Vitis vinifera VIT_18s0001g05720 (14-3-3 domain-containing protein)

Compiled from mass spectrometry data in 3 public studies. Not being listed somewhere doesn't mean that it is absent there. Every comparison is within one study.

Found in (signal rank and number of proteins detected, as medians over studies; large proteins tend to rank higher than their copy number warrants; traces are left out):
- leaf petiole  no. 420 of 3900 (1 study)
- berry skin (Vitis vinifera with Vitis labrusca)  no. 200 of 820 (1 study)
- berry skin  no. 240 of 1000 (1 study)
- berry skin (Vitis vinifera with Vitis berlandieri with Vitis riparia)  no. 300 of 1000 (1 study)
- leaf petiole (Vitis vinifera with Grapevine red blotch virus)  no. 620 of 4000 (1 study)
- young leaf (Vitis vinifera with Grapevine red blotch virus)  no. 660 of 2400 (1 study)
- leaf (Vitis vinifera with Grapevine red blotch virus)  no. 810 of 3000 (1 study)
- young leaf  no. 730 of 2400 (1 study)
- leaf  no. 800 of 2900 (1 study)
- berry mesocarp  no. 580 of 1400 (1 study)

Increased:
- berry mesocarp of Niagara Rosada grapevine | post-veraison vs pre-veraison | 1.6-fold (n=3)
- berry mesocarp of Niagara Rosada grapevine | post-veraison vs veraison | 2-fold (n=3)